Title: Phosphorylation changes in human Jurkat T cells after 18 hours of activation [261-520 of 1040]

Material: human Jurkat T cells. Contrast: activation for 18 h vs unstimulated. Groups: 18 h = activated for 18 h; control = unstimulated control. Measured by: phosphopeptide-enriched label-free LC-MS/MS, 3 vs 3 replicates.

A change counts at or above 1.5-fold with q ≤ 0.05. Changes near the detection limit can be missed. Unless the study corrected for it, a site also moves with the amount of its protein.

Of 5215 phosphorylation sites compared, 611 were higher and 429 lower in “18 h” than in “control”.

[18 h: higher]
- PPM1G S527 – Protein phosphatase 1G [O15355]	3.5×, 3/3 agree, q=0.007
- TPD52L2 S12 – Tumor protein D54 [O43399]	3.4×, 3/3 agree, q=0.01
- NUP88 S35 – Nuclear pore complex protein Nup88 [Q99567]	3.4×, 3/3 agree, q=0.001
- CTTN T401 – Src substrate cortactin [Q14247]	3.4×, 3/3 agree, q=0.04
- BAG6 S964 – Large proline-rich protein BAG6 [P46379]	3.4×, 3/3 agree, q=0.005
- STIM1 S521 – Stromal interaction molecule 1 [Q13586]	3.4×, 3/3 agree, q=0.004
- MAP4K4 S900 – Mitogen-activated protein kinase kinase kinase kinase 4 [O95819]	3.3×, 3/3 agree, q=0.0009
- GIT1 S362 – ARF GTPase-activating protein GIT1 [Q9Y2X7]	3.3×, 3/3 agree, q=0.0005
- SSH2 S784 – Protein phosphatase Slingshot homolog 2 [Q76I76]	3.3×, 3/3 agree, q=0.02
- LARP1 S1040 – La-related protein 1 [Q6PKG0]	3.3×, 2/2 agree, q=0.009
- ATRX S731 – Transcriptional regulator ATRX [P46100]	3.3×, 3/3 agree, q=0.002
- CD5 S439 – T-cell surface glycoprotein CD5 [P06127]	3.2×, 3/3 agree, q=0.002
- NUFIP2 S629 – FMR1-interacting protein NUFIP2 [Q7Z417]	3.2×, 3/3 agree, q=0.0009
- PHIP S674 – PH-interacting protein [Q8WWQ0]	3.2×, 3/3 agree, q=0.004
- SLC35B2 S427 – Adenosine 3'-phospho 5'-phosphosulfate transporter 1 [Q8TB61]	3.2×, 3/3 agree, q=0.001
- RPL29 S158 – Large ribosomal subunit protein eL29 [P47914]	3.2×, 3/3 agree, q=0.003
- LSM14A S192 – Protein LSM14 homolog A [Q8ND56]	3.2×, 3/3 agree, q=0.0005
- DNM1L S616 – Dynamin-1-like protein [O00429]	3.2×, 3/3 agree, q=0.005
- PRP4K S87 – Serine/threonine-protein kinase PRP4 homolog [Q13523]	3.2×, 3/3 agree, q=0.002
- SMG6 T479 – Telomerase-binding protein EST1A [Q86US8]	3.1×, 3/3 agree, q=0.006
- SLTM S553 – SAFB-like transcription modulator [Q9NWH9]	3.1×, 3/3 agree, q=0.0008
- JADE1 S89 – Protein Jade-1 [Q6IE81]	3.1×, 3/3 agree, q=0.001
- STAU1 S278 – Double-stranded RNA-binding protein Staufen homolog 1 [O95793]	3.1×, 3/3 agree, q=0.004
- SAC3D1 S402 – SAC3 domain-containing protein 1 [A6NKF1]	3×, 3/3 agree, q=0.02
- DNAJB14 S67 – DnaJ homolog subfamily B member 14 [Q8TBM8]	3×, 3/3 agree, q=0.03
- KIF18B S662 – Kinesin-like protein KIF18B [Q86Y91]	3×, 3/3 agree, q=0.01
- PSMD1 T273 – 26S proteasome non-ATPase regulatory subunit 1 [Q99460]	3×, 3/3 agree, q=0.0008
- FBL S124 – rRNA 2'-O-methyltransferase fibrillarin [P22087]	3×, 3/3 agree, q=0.003
- ARHGEF7 S518 – Rho guanine nucleotide exchange factor 7 [Q14155]	3×, 3/3 agree, q=0.0008
- RCSD1 S267 – CapZ-interacting protein [Q6JBY9]	3×, 3/3 agree, q=0.005
- POLD3 S307 – DNA polymerase delta subunit 3 [Q15054]	3×, 3/3 agree, q=0.002
- STK3 S316 – Serine/threonine-protein kinase 3 [Q13188]	3×, 3/3 agree, q=0.001
- ATXN2L S449 – Ataxin-2-like protein [Q8WWM7]	3×, 3/3 agree, q=0.01
- MBP S26 – Myelin basic protein [P02686]	3×, 3/3 agree, q=0.005
- FNBP4 S499 and/or S508 – Formin-binding protein 4 [Q8N3X1]	3×, 3/3 agree, q=0.0009
- TOP2A S1525 – DNA topoisomerase 2-alpha [P11388]	3×, 3/3 agree, q=0.0005
- SETD2 S754 – Histone-lysine N-methyltransferase SETD2 [Q9BYW2]	3×, 3/3 agree, q=0.05
- ANKS1A S620 – Ankyrin repeat and SAM domain-containing protein 1A [Q92625]	3×, 3/3 agree, q=0.005
- RAD23B S160 – UV excision repair protein RAD23 homolog B [P54727]	3×, 3/3 agree, q=0.004
- EIF4G1 S1231 – Eukaryotic translation initiation factor 4 gamma 1 [Q04637]	2.9×, 3/3 agree, q=0.0009
- HACD3 S135 – Very-long-chain (3R)-3-hydroxyacyl-CoA dehydratase 3 [Q9P035]	2.9×, 3/3 agree, q=0.003
- TTF1 S487 – Transcription termination factor 1 [Q15361]	2.9×, 3/3 agree, q=0.001
- H2AX S140 – Histone H2AX [P16104]	2.9×, 3/3 agree, q=0.003
- ADD1 S12 – Alpha-adducin [P35611]	2.9×, 3/3 agree, q=0.004
- DYNC1H1 S4368 – Cytoplasmic dynein 1 heavy chain 1 [Q14204]	2.9×, 3/3 agree, q=0.004
- CTDSPL2 S28 – CTD small phosphatase-like protein 2 [Q05D32]	2.9×, 3/3 agree, q=0.003
- LCP1 S257 – Plastin-2 [P13796]	2.9×, 3/3 agree, q=0.0009
- HNRNPK S284 – Heterogeneous nuclear ribonucleoprotein K [P61978]	2.9×, 3/3 agree, q=0.01
- EIF2B5 S544 – Translation initiation factor eIF2B subunit epsilon [Q13144]	2.9×, 3/3 agree, q=0.005
- TMSB4X S2 – Thymosin beta-4 [P62328]	2.9×, 3/3 agree, q=0.003
- H1-5 T138 – Histone H1.5 [P16401]	2.9×, 3/3 agree, q=0.04
- COIL S271 – Coilin [P38432]	2.9×, 3/3 agree, q=0.001
- SQSTM1 S272 – Sequestosome-1 [Q13501]	2.9×, 3/3 agree, q=0.006
- KIF23 T913 – Kinesin-like protein KIF23 [Q02241]	2.9×, 3/3 agree, q=0.005
- NUCKS1 S54 – Nuclear ubiquitous casein and cyclin-dependent kinase substrate 1 [Q9H1E3]	2.8×, 2/2 agree, q=0.02
- MCM6 S13 – DNA replication licensing factor MCM6 [Q14566]	2.8×, 3/3 agree, q=0.002
- WDR70 S638 – WD repeat-containing protein 70 [Q9NW82]	2.8×, 3/3 agree, q=0.0009
- RCSD1 S177 – CapZ-interacting protein [Q6JBY9]	2.8×, 2/2 agree, q=0.002
- SLC20A1 S277 – Sodium-dependent phosphate transporter 1 [Q8WUM9]	2.8×, 3/3 agree, q=0.009
- SLA S190 – Src-like-adapter [Q13239]	2.8×, 3/3 agree, q=0.001
- AKAP11 S448 – A-kinase anchor protein 11 [Q9UKA4]	2.8×, 3/3 agree, q=0.004
- BACH2 S315 – Transcription regulator protein BACH2 [Q9BYV9]	2.8×, 3/3 agree, q=0.004
- SLC66A2 S110 – Solute carrier family 66 member 2 [Q8N2U9]	2.8×, 3/3 agree, q=0.004
- ZYX S267 – Zyxin [Q15942]	2.8×, 3/3 agree, q=0.006
- HNRNPH1 S21 – Heterogeneous nuclear ribonucleoprotein H [P31943]	2.8×, 2/2 agree, q=0.03
- TOMM70 S91 – Mitochondrial import receptor subunit TOM70 [O94826]	2.8×, 3/3 agree, q=0.001
- HMGN1 S7 – Non-histone chromosomal protein HMG-14 [P05114]	2.8×, 3/3 agree, q=0.007
- NFIL3 S301 – Nuclear factor interleukin-3-regulated protein [Q16649]	2.8×, 3/3 agree, q=0.003
- BCL7C S126 – B-cell CLL/lymphoma 7 protein family member C [Q8WUZ0]	2.8×, 2/2 agree, q=0.009
- ARHGEF2 S174 – Rho guanine nucleotide exchange factor 2 [Q92974]	2.8×, 3/3 agree, q=0.001
- LEMD2 S499 – LEM domain-containing protein 2 [Q8NC56]	2.8×, 3/3 agree, q=0.003
- RBM15B S109 – Putative RNA-binding protein 15B [Q8NDT2]	2.8×, 3/3 agree, q=0.01
- BACH2 S510 – Transcription regulator protein BACH2 [Q9BYV9]	2.8×, 3/3 agree, q=0.01
- RANGAP1 S442 – Ran GTPase-activating protein 1 [P46060]	2.8×, 2/2 agree, q=0.03
- DDX24 S295 – ATP-dependent RNA helicase DDX24 [Q9GZR7]	2.7×, 3/3 agree, q=0.02
- IRF3 S173 – Interferon regulatory factor 3 [Q14653]	2.7×, 3/3 agree, q=0.01
- RAVER1 T463 – Ribonucleoprotein PTB-binding 1 [Q8IY67]	2.7×, 3/3 agree, q=0.007
- ARFIP1 S132 – Arfaptin-1 [P53367]	2.7×, 3/3 agree, q=0.008
- ZC3HAV1 S378 – Zinc finger CCCH-type antiviral protein 1 [Q7Z2W4]	2.7×, 3/3 agree, q=0.001
- MFAP1 S52 and/or S53 – Microfibrillar-associated protein 1 [P55081]	2.7×, 2/2 agree, q=0.009
- GATA3 S162 – Trans-acting T-cell-specific transcription factor GATA-3 [P23771]	2.7×, 3/3 agree, q=0.001
- SEMA4D S788 – Semaphorin-4D [Q92854]	2.7×, 3/3 agree, q=0.007
- COPA S173 – Coatomer subunit alpha [P53621]	2.7×, 3/3 agree, q=0.002
- PALLD S893 – Palladin [Q8WX93]	2.7×, 3/3 agree, q=0.004
- XRCC6 S520 – X-ray repair cross-complementing protein 6 [P12956]	2.7×, 3/3 agree, q=0.006
- SRRM2 S1672 – Serine/arginine repetitive matrix protein 2 [Q9UQ35]	2.7×, 3/3 agree, q=0.03
- CAMSAP1 S1080 – Calmodulin-regulated spectrin-associated protein 1 [Q5T5Y3]	2.6×, 3/3 agree, q=0.002
- NUP188 S1717 – Nucleoporin NUP188 [Q5SRE5]	2.6×, 3/3 agree, q=0.005
- CHD4 S1535 – Chromodomain-helicase-DNA-binding protein 4 [Q14839]	2.6×, 3/3 agree, q=0.03
- CELF1 S28 – CUGBP Elav-like family member 1 [Q92879]	2.6×, 3/3 agree, q=0.004
- ITK S565 – Tyrosine-protein kinase ITK/TSK [Q08881]	2.6×, 3/3 agree, q=0.001
- HMGA1 S44 – High mobility group protein HMG-I/HMG-Y [P17096]	2.6×, 3/3 agree, q=0.001
- UBE2J1 S266 – Ubiquitin-conjugating enzyme E2 J1 [Q9Y385]	2.6×, 3/3 agree, q=0.001
- ABI1 S183 – Abl interactor 1 [Q8IZP0]	2.6×, 3/3 agree, q=0.01
- KIF4A S815 – Chromosome-associated kinesin KIF4A [O95239]	2.6×, 3/3 agree, q=0.009
- LIMD2 S29 – LIM domain-containing protein 2 [Q9BT23]	2.6×, 3/3 agree, q=0.002
- AEBP2 S24 – Zinc finger protein AEBP2 [Q6ZN18]	2.6×, 3/3 agree, q=0.03
- FYN S21 – Tyrosine-protein kinase Fyn [P06241]	2.6×, 3/3 agree, q=0.004
- ADAR T601 – Double-stranded RNA-specific adenosine deaminase [P55265]	2.6×, 3/3 agree, q=0.02
- CCDC9 S202 – Coiled-coil domain-containing protein 9 [Q9Y3X0]	2.6×, 3/3 agree, q=0.03
- BCL7B S122 – B-cell CLL/lymphoma 7 protein family member B [Q9BQE9]	2.5×, 3/3 agree, q=0.02
- CBFA2T2 S412 – Protein CBFA2T2 [O43439]	2.5×, 2/2 agree, q=0.02
- LASP1 S146 – LIM and SH3 domain protein 1 [Q14847]	2.5×, 3/3 agree, q=0.005
- MAP3K2 S153 – Mitogen-activated protein kinase kinase kinase 2 [Q9Y2U5]	2.5×, 3/3 agree, q=0.002
- RASAL3 S831 – RAS protein activator like-3 [Q86YV0]	2.5×, 3/3 agree, q=0.005
- DYNC1LI1 S516 – Cytoplasmic dynein 1 light intermediate chain 1 [Q9Y6G9]	2.5×, 3/3 agree, q=0.005
- MPRIP S220 – Myosin phosphatase Rho-interacting protein [Q6WCQ1]	2.5×, 3/3 agree, q=0.007
- MPRIP S224 – Myosin phosphatase Rho-interacting protein [Q6WCQ1]	2.5×, 3/3 agree, q=0.007
- MAST4 S1370 – Microtubule-associated serine/threonine-protein kinase 4 [O15021]	2.5×, 3/3 agree, q=0.003
- SRRM2 S1179 – Serine/arginine repetitive matrix protein 2 [Q9UQ35]	2.5×, 3/3 agree, q=0.002
- NOL8 T888 and/or S890 – Nucleolar protein 8 [Q76FK4]	2.5×, 3/3 agree, q=0.001
- IFNAR2 S400 – Interferon alpha/beta receptor 2 [P48551]	2.5×, 2/2 agree, q=0.02
- KIF23 S902 – Kinesin-like protein KIF23 [Q02241]	2.5×, 3/3 agree, q=0.001
- ITGB1 T777 – Integrin beta-1 [P05556]	2.5×, 3/3 agree, q=0.002
- DDA1 S95 – DET1- and DDB1-associated protein 1 [Q9BW61]	2.5×, 3/3 agree, q=0.02
- RBM33 S973 – RNA-binding protein 33 [Q96EV2]	2.5×, 3/3 agree, q=0.02
- RRAGC S2 – Ras-related GTP-binding protein C [Q9HB90]	2.5×, 3/3 agree, q=0.006
- PDS5B S1166 – Sister chromatid cohesion protein PDS5 homolog B [Q9NTI5]	2.5×, 3/3 agree, q=0.005
- SRRM2 S2272 – Serine/arginine repetitive matrix protein 2 [Q9UQ35]	2.5×, 3/3 agree, q=0.005
- JMJD1C S320 – Probable JmjC domain-containing histone demethylation protein 2C [Q15652]	2.5×, 3/3 agree, q=0.01
- PHF2 S625 – Lysine-specific demethylase PHF2 [O75151]	2.5×, 3/3 agree, q=0.01
- CBX3 S176 – Chromobox protein homolog 3 [Q13185]	2.5×, 3/3 agree, q=0.001
- SH2B3 S150 – SH2B adapter protein 3 [Q9UQQ2]	2.5×, 3/3 agree, q=0.008
- EPB41L2 S718 – Band 4.1-like protein 2 [O43491]	2.5×, 2/2 agree, q=0.02
- CEP55 S425 – Centrosomal protein of 55 kDa [Q53EZ4]	2.5×, 3/3 agree, q=0.009
- TPD52 S171 – Tumor protein D52 [P55327]	2.4×, 3/3 agree, q=0.001
- ABL2 S936 – Tyrosine-protein kinase ABL2 [P42684]	2.4×, 3/3 agree, q=0.006
- SERBP1 S234 – SERPINE1 mRNA-binding protein 1 [Q8NC51]	2.4×, 3/3 agree, q=0.007
- AHCTF1 S528 – Protein ELYS [Q8WYP5]	2.4×, 3/3 agree, q=0.02
- RGS10 S10 – Regulator of G-protein signaling 10 [O43665]	2.4×, 2/2 agree, q=0.02

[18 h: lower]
- SPN S365 – Leukosialin [P16150]	2.4×, 3/3 agree, q=0.01
- DPYSL2 S518 – Dihydropyrimidinase-related protein 2 [Q16555]	2.4×, 2/2 agree, q=0.04
- DNTTIP2 T129 – Deoxynucleotidyltransferase terminal-interacting protein 2 [Q5QJE6]	2.3×, 3/3 agree, q=0.004
- UBAP2L S859 – Ubiquitin-associated protein 2-like [Q14157]	2.3×, 3/3 agree, q=0.001
- CDCA3 S94 – Cell division cycle-associated protein 3 [Q99618]	2.3×, 3/3 agree, q=0.003
- EXO1 S610 – Exonuclease 1 [Q9UQ84]	2.3×, 2/2 agree, q=0.01
- SCD S198 – Stearoyl-CoA desaturase [O00767]	2.3×, 2/2 agree, q=0.008
- TNKS1BP1 S672 – 182 kDa tankyrase-1-binding protein [Q9C0C2]	2.3×, 3/3 agree, q=0.009
- FAM117B S391 – Protein FAM117B [Q6P1L5]	2.3×, 2/2 agree, q=0.009
- BORCS7 S45 – BLOC-1-related complex subunit 7 [Q96B45]	2.3×, 3/3 agree, q=0.002
- RTF1 S650 – RNA polymerase-associated protein RTF1 homolog [Q92541]	2.3×, 3/3 agree, q=0.008
- TOP1MT T472 – DNA topoisomerase I, mitochondrial [Q969P6]	2.3×, 3/3 agree, q=0.001
- RRP1B S731 – Ribosomal RNA processing protein 1 homolog B [Q14684]	2.3×, 3/3 agree, q=0.002
- NEK9 T333 – Serine/threonine-protein kinase Nek9 [Q8TD19]	2.3×, 3/3 agree, q=0.004
- CHD1 S1687 – Chromodomain-helicase-DNA-binding protein 1 [O14646]	2.3×, 3/3 agree, q=0.005
- REPS1 S170 – RalBP1-associated Eps domain-containing protein 1 [Q96D71]	2.2×, 2/2 agree, q=0.03
- FAM117B S449 – Protein FAM117B [Q6P1L5]	2.2×, 3/3 agree, q=0.006
- FNBP1L S295 – Formin-binding protein 1-like [Q5T0N5]	2.2×, 3/3 agree, q=0.03
- GAPVD1 S966 – GTPase-activating protein and VPS9 domain-containing protein 1 [Q14C86]	2.2×, 3/3 agree, q=0.006
- BCL10 S138 – B-cell lymphoma/leukemia 10 [O95999]	2.2×, 3/3 agree, q=0.02
- SSBP3 T360 – Single-stranded DNA-binding protein 3 [Q9BWW4]	2.2×, 3/3 agree, q=0.05
- TRRAP S2077 – Transformation/transcription domain-associated protein [Q9Y4A5]	2.2×, 3/3 agree, q=0.003
- CRTC3 S62 – CREB-regulated transcription coactivator 3 [Q6UUV7]	2.2×, 2/2 agree, q=0.02
- CLCN7 S9 – H(+)/Cl(-) exchange transporter 7 [P51798]	2.2×, 3/3 agree, q=0.009
- PARN S557 – Poly(A)-specific ribonuclease PARN [O95453]	2.2×, 3/3 agree, q=0.03
- PHF20 S519 – PHD finger protein 20 [Q9BVI0]	2.2×, 3/3 agree, q=0.005
- SATB1 S38 – DNA-binding protein SATB1 [Q01826]	2.2×, 3/3 agree, q=0.03
- ATG2A S1449 – Autophagy-related protein 2 homolog A [Q2TAZ0]	2.2×, 2/2 agree, q=0.01
- HNRNPA1 S95 – Heterogeneous nuclear ribonucleoprotein A1 [P09651]	2.2×, 3/3 agree, q=0.006
- TCOF1 T983 – Treacle protein [Q13428]	2.2×, 2/2 agree, q=0.02
- NCAPD3 S1384 – Condensin-2 complex subunit D3 [P42695]	2.2×, 3/3 agree, q=0.004
- U2SURP S67 – U2 snRNP-associated SURP motif-containing protein [O15042]	2.2×, 3/3 agree, q=0.002
- TNKS1BP1 S1666 – 182 kDa tankyrase-1-binding protein [Q9C0C2]	2.2×, 3/3 agree, q=0.007
- AHCTF1 S509 – Protein ELYS [Q8WYP5]	2.2×, 2/2 agree, q=0.03
- SPEN T1947 – Msx2-interacting protein [Q96T58]	2.1×, 3/3 agree, q=0.003
- AAK1 S678 – AP2-associated protein kinase 1 [Q2M2I8]	2.1×, 3/3 agree, q=0.007
- FOXK1 S441 – Forkhead box protein K1 [P85037]	2.1×, 3/3 agree, q=0.02
- RICTOR S1385 – Rapamycin-insensitive companion of mTOR [Q6R327]	2.1×, 3/3 agree, q=0.003
- RICTOR S1388 – Rapamycin-insensitive companion of mTOR [Q6R327]	2.1×, 3/3 agree, q=0.003
- ANKRD27 S962 – Ankyrin repeat domain-containing protein 27 [Q96NW4]	2.1×, 3/3 agree, q=0.008
- MED13 S953 – Mediator of RNA polymerase II transcription subunit 13 [Q9UHV7]	2.1×, 3/3 agree, q=0.004
- CNR2 S358 – Cannabinoid receptor 2 [P34972]	2.1×, 3/3 agree, q=0.01
- SERPINA4 S146 – Kallistatin [P29622]	2.1×, 3/3 agree, q=0.002
- LARP7 S300 – La-related protein 7 [Q4G0J3]	2.1×, 3/3 agree, q=0.005
- TOMM20 S138 – Mitochondrial import receptor subunit TOM20 homolog [Q15388]	2.1×, 3/3 agree, q=0.03
- TSC2 S939 – Tuberin [P49815]	2.1×, 3/3 agree, q=0.008
- SRSF5 S248 – Serine/arginine-rich splicing factor 5 [Q13243]	2.1×, 3/3 agree, q=0.03
- PI4K2A S47 – Phosphatidylinositol 4-kinase type 2-alpha [Q9BTU6]	2.1×, 3/3 agree, q=0.002
- TJP3 S591 – Tight junction protein ZO-3 [O95049]	2.1×, 2/2 agree, q=0.02
- RANBP2 S1456 – E3 SUMO-protein ligase RanBP2 [P49792]	2.1×, 3/3 agree, q=0.02
- NUDC T108 – Nuclear migration protein nudC [Q9Y266]	2.1×, 3/3 agree, q=0.004
- NCOR2 S1173 – Nuclear receptor corepressor 2 [Q9Y618]	2.1×, 3/3 agree, q=0.02
- LBR S82 – Delta(14)-sterol reductase LBR [Q14739]	2.1×, 3/3 agree, q=0.04
- ZNF316 S112 – Zinc finger protein 316 [A6NFI3]	2.1×, 3/3 agree, q=0.003
- SCRIB S1220 – Protein scribble homolog [Q14160]	2.1×, 3/3 agree, q=0.003
- BLTP3A S1106 – Bridge-like lipid transfer protein family member 3A [Q6BDS2]	2.1×, 3/3 agree, q=0.006
- ACIN1 S1329 and/or T1332 – Apoptotic chromatin condensation inducer in the nucleus [Q9UKV3]	2.1×, 3/3 agree, q=0.04
- UNG T60 – Uracil-DNA glycosylase [P13051]	2.1×, 3/3 agree, q=0.05
- H1-4 T146 – Histone H1.4 [P10412]	2.1×, 3/3 agree, q=0.04
- FXR1 S406 – RNA-binding protein FXR1 [P51114]	2.1×, 2/2 agree, q=0.008
- BAD S99 – Bcl2-associated agonist of cell death [Q92934]	2.1×, 2/2 agree, q=0.02
- ARPP21 S383 – cAMP-regulated phosphoprotein 21 [Q9UBL0]	2.1×, 3/3 agree, q=0.007
- UPF3B S310 – Regulator of nonsense transcripts 3B [Q9BZI7]	2.1×, 3/3 agree, q=0.003
- FAM234A S21 – Protein FAM234A [Q9H0X4]	2.1×, 3/3 agree, q=0.03
- RIOK2 S442 – Serine/threonine-protein kinase RIO2 [Q9BVS4]	2×, 3/3 agree, q=0.009
- SH3KBP1 S79 – SH3 domain-containing kinase-binding protein 1 [Q96B97]	2×, 3/3 agree, q=0.01
- PPFIA1 S668 – Liprin-alpha-1 [Q13136]	2×, 2/2 agree, q=0.03
- MAST2 S74 – Microtubule-associated serine/threonine-protein kinase 2 [Q6P0Q8]	2×, 3/3 agree, q=0.005
- PRR35 S342 – Proline-rich protein 35 [P0CG20]	2×, 2/2 agree, q=0.03
- GRIPAP1 S688 – GRIP1-associated protein 1 [Q4V328]	2×, 3/3 agree, q=0.01
- FOXK2 S30 – Forkhead box protein K2 [Q01167]	2×, 3/3 agree, q=0.008
- AKAP11 S444 – A-kinase anchor protein 11 [Q9UKA4]	2×, 3/3 agree, q=0.005
- ACAP1 T739 – Arf-GAP with coiled-coil, ANK repeat and PH domain-containing protein 1 [Q15027]	2×, 3/3 agree, q=0.009
- PRCC S267 – Proline-rich protein PRCC [Q92733]	2×, 3/3 agree, q=0.03
- TCOF1 S906 – Treacle protein [Q13428]	2×, 3/3 agree, q=0.01
- OSBPL11 S15 – Oxysterol-binding protein-related protein 11 [Q9BXB4]	2×, 3/3 agree, q=0.02
- FRMD4A S694 – FERM domain-containing protein 4A [Q9P2Q2]	2×, 2/2 agree, q=0.03
- MRGBP S195 – MRG/MORF4L-binding protein [Q9NV56]	2×, 3/3 agree, q=0.01
- AKT1S1 S92 – Proline-rich AKT1 substrate 1 [Q96B36]	2×, 2/2 agree, q=0.02
- AKAP11 T1485 – A-kinase anchor protein 11 [Q9UKA4]	2×, 3/3 agree, q=0.009
- SEMA3A S160 – Semaphorin-3A [Q14563]	2×, 3/3 agree, q=0.02
- RFX7 T448 and/or S455 – DNA-binding protein RFX7 [Q2KHR2]	2×, 3/3 agree, q=0.006
- PHRF1 S1128 – PHD and RING finger domain-containing protein 1 [Q9P1Y6]	2×, 3/3 agree, q=0.04
- ARL6IP4 S57 – ADP-ribosylation factor-like protein 6-interacting protein 4 [Q66PJ3]	2×, 3/3 agree, q=0.01
- MAP1A T2631 – Microtubule-associated protein 1A [P78559]	2×, 3/3 agree, q=0.01
- ANLN S54 – Anillin [Q9NQW6]	2×, 2/2 agree, q=0.01
- IRAG2 S131 – Inositol 1,4,5-triphosphate receptor associated 2 [Q12912]	2×, 3/3 agree, q=0.003
- EXOSC7 S177 – Exosome complex component RRP42 [Q15024]	2×, 3/3 agree, q=0.02
- FNBP1 S299 – Formin-binding protein 1 [Q96RU3]	2×, 3/3 agree, q=0.02
- SRRM2 S1581 and/or S1582 – Serine/arginine repetitive matrix protein 2 [Q9UQ35]	2×, 3/3 agree, q=0.05
- DENND4C S1623 – DENN domain-containing protein 4C [Q5VZ89]	2×, 3/3 agree, q=0.01
- SIPA1L2 S1549 – Signal-induced proliferation-associated 1-like protein 2 [Q9P2F8]	2×, 3/3 agree, q=0.009
- FOXK1 T436 – Forkhead box protein K1 [P85037]	1.9×, 3/3 agree, q=0.004
- CRTC3 S370 – CREB-regulated transcription coactivator 3 [Q6UUV7]	1.9×, 3/3 agree, q=0.01
- RBM15B T532 – Putative RNA-binding protein 15B [Q8NDT2]	1.9×, 3/3 agree, q=0.04
- MAP1A S2629 – Microtubule-associated protein 1A [P78559]	1.9×, 3/3 agree, q=0.004
- SIPA1 S74 – Signal-induced proliferation-associated protein 1 [Q96FS4]	1.9×, 2/2 agree, q=0.04
- DPH7 S353 – Diphthine methyltransferase [Q9BTV6]	1.9×, 3/3 agree, q=0.01
- AAK1 T674 – AP2-associated protein kinase 1 [Q2M2I8]	1.9×, 2/2 agree, q=0.02
- UNC13D S150 – Protein unc-13 homolog D [Q70J99]	1.9×, 2/2 agree, q=0.01
- PPP1R13L S324 – RelA-associated inhibitor [Q8WUF5]	1.9×, 3/3 agree, q=0.01
- WDR20 S491 – WD repeat-containing protein 20 [Q8TBZ3]	1.9×, 3/3 agree, q=0.004
- APBA2 S480 – Amyloid-beta A4 precursor protein-binding family A member 2 [Q99767]	1.9×, 3/3 agree, q=0.006
- ALKBH5 S384 – RNA demethylase ALKBH5 [Q6P6C2]	1.9×, 3/3 agree, q=0.03
- TRA2B S39 – Transformer-2 protein homolog beta [P62995]	1.9×, 3/3 agree, q=0.03
- RAB6A S2 – Ras-related protein Rab-6A [P20340]	1.9×, 3/3 agree, q=0.01
- URI1 S442 – Unconventional prefoldin RPB5 interactor 1 [O94763]	1.9×, 2/2 agree, q=0.03
- SEC16A S1359 – Protein transport protein Sec16A [O15027]	1.9×, 3/3 agree, q=0.006
- MAP4K5 S335 – Mitogen-activated protein kinase kinase kinase kinase 5 [Q9Y4K4]	1.9×, 3/3 agree, q=0.01
- NELFE S115 – Negative elongation factor E [P18615]	1.9×, 3/3 agree, q=0.003
- MAP1A S2106 – Microtubule-associated protein 1A [P78559]	1.9×, 2/2 agree, q=0.04
- EIF3D S161 – Eukaryotic translation initiation factor 3 subunit D [O15371]	1.9×, 3/3 agree, q=0.01
- YBX1 S165 – Y-box-binding protein 1 [P67809]	1.9×, 3/3 agree, q=0.02
- SLBP S23 – Histone RNA hairpin-binding protein [Q14493]	1.9×, 2/2 agree, q=0.04
- SRSF4 S269 – Serine/arginine-rich splicing factor 4 [Q08170]	1.9×, 3/3 agree, q=0.03
- PDCD4 S94 – Programmed cell death protein 4 [Q53EL6]	1.9×, 3/3 agree, q=0.003
- MYO18A S2020 – Unconventional myosin-XVIIIa [Q92614]	1.9×, 3/3 agree, q=0.008
- LRRC14B T3 – Leucine-rich repeat-containing protein 14B [A6NHZ5]	1.9×, 2/2 agree, q=0.04
- CDC23 S588 – Cell division cycle protein 23 homolog [Q9UJX2]	1.9×, 3/3 agree, q=0.02
- KIF1B S1057 – Kinesin-like protein KIF1B [O60333]	1.9×, 3/3 agree, q=0.01
- H1-5 S107 – Histone H1.5 [P16401]	1.9×, 3/3 agree, q=0.005
- TJP2 S1159 – Tight junction protein 2 [Q9UDY2]	1.9×, 2/2 agree, q=0.02
- HNRNPA3 S116 – Heterogeneous nuclear ribonucleoprotein A3 [P51991]	1.9×, 2/2 agree, q=0.05
- TNRC6A S337 – Trinucleotide repeat-containing gene 6A protein [Q8NDV7]	1.9×, 3/3 agree, q=0.02
- ADD3 S677 – Gamma-adducin [Q9UEY8]	1.9×, 3/3 agree, q=0.02
- TFDP2 S24 – Transcription factor Dp-2 [Q14188]	1.9×, 3/3 agree, q=0.04
- ZC3HC1 S407 – Zinc finger C3HC-type protein 1 [Q86WB0]	1.9×, 3/3 agree, q=0.03
- HSP90AB1 S226 – Heat shock protein HSP 90-beta [P08238]	1.9×, 3/3 agree, q=0.01
- RNPS1 S139 and/or S141 – RNA-binding protein with serine-rich domain 1 [Q15287]	1.9×, 3/3 agree, q=0.02
- MAP4K4 S852 – Mitogen-activated protein kinase kinase kinase kinase 4 [O95819]	1.8×, 3/3 agree, q=0.006